== Chlamydomonas reinhardtii CHLRE_03g177500v5, HVA22-like protein ==

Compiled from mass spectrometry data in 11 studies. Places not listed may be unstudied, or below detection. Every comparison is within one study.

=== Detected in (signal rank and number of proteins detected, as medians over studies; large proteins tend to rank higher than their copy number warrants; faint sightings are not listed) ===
- cultured cells  #1400 of 3000 (11 studies, middle half 990 to 1500)

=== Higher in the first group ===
- high light for 24 h vs normal light [Chlamydomonas reinhardtii cells grown photoautotrophically in TP medium (strains CC-124, CC-125 and CC-4375 IFT46::YFP)]: 1.5-fold (n=12)

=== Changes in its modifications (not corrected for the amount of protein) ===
- S166 phosphorylation (CHLRE_03g177500v5): high light for 24 h vs normal light [Chlamydomonas reinhardtii cells grown photoautotrophically in TP medium (strains CC-124, CC-125 and CC-4375 IFT46::YFP)]: 2.1-fold higher (n=12)